## CELE_F35D11.4 (CYTH domain-containing protein), Caenorhabditis elegans

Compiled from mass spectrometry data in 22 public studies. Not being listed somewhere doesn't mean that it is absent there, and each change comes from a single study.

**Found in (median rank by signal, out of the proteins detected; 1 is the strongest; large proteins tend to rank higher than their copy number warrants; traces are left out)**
- whole body: rank 1200 of 5100 (4 studies, 350 to 1600)
- whole organism: rank 1100 of 4100 (6 studies, 730 to 1600)
- young adult: rank 1200 of 5200 (2 studies, 850 to 1600)
- embryo: rank 940 of 1900 (1 study)
- whole animal: rank 1600 of 4700 (4 studies, 1000 to 1900)
- adult worm: rank 1200 of 2100 (1 study)
- L4 larva: rank 1100 of 1700 (1 study)
- larva: rank 1600 of 3300 (1 study)
- intestine: rank 1400 of 2100 (1 study)
- gonad: rank 1500 of 2500 (1 study)
- dauer larva: rank 2200 of 3100 (1 study)

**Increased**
- single whole adult Caenorhabditis elegans worms; adult day 5 vs adult day 1: 2.4-fold (n=11)
- whole adult C. elegans worms; daf-2(e1370) vs wild type, both at day 15 of adulthood: 1.9-fold (n=4)
- whole adult Caenorhabditis elegans worms fed E. coli HT115; tif-1A RNAi vs control RNAi at adult day 12: 2-fold (n=5)

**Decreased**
- single whole adult Caenorhabditis elegans worms; adult day 10 vs adult day 5: 1.9-fold (n=10)
- whole adult C. elegans worms; day 15 vs day 1 of adulthood, wild type: 2.7-fold (n=4)
- whole 4-day-old adult Caenorhabditis elegans EG1285 unc-47p::GFP GABAergic reporter worms; 200 µg/mL silica nanoparticles vs water mock control: 1.6-fold (n=6)

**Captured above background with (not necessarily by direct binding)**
- immunoprecipitates from wild-type Caenorhabditis elegans at day 5 of adulthood; anti-Lys48-linked polyubiquitin IP vs anti-FLAG control IP: quantified only in K48 polyUb IP (n=3)
- TurboID proximity-labelling pull-downs from adult Caenorhabditis elegans; TurboID::PRG-1 pull-down vs TurboID::PIE-1 3'UTR control: 5.2-fold (n=3)